Title: Vacuolar protein sorting-associated protein 37A (Vps37a), Rattus norvegicus [Q4V794]

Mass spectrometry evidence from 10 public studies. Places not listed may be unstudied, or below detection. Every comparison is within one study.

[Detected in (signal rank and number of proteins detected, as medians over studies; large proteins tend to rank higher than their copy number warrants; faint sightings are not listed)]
INS-1E cells — no. 2200 of 10000 (1 study)
spinal cord — no. 2200 of 7100 (1 study)
bone marrow mesenchymal stromal cells — no. 2600 of 7300 (1 study)
cardiomyocytes — no. 2400 of 4000 (1 study)
neurointermediate lobe of pituitary — no. 3500 of 7400 (2 studies, 3100 to 3900)
spermatids — no. 2800 of 4200 (1 study)
spermatocytes — no. 2900 of 4300 (1 study)
NR8383 cells — no. 3700 of 6000 (1 study)
cultured neuronal cells — no. 4100 of 6300 (1 study)
heart — no. 4600 of 6700 (1 study)

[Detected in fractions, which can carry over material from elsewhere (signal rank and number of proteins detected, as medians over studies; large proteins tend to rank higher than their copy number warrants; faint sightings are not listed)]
INS-1E cells, cytoplasm — no. 1200 of 6800 (1 study)

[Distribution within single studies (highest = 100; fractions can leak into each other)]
fractions of INS-1E cells: cytoplasm 100, whole 40, nucleus 17, membranes 10

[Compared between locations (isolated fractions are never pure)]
Rattus norvegicus INS-1E cells | cytoplasm vs total lysate | 2-fold higher (n=3)
Rattus norvegicus INS-1E cells | membrane fraction vs total lysate | 4.5-fold lower (n=3)
Rattus norvegicus INS-1E cells | nucleus vs total lysate | 2.4-fold lower (n=3)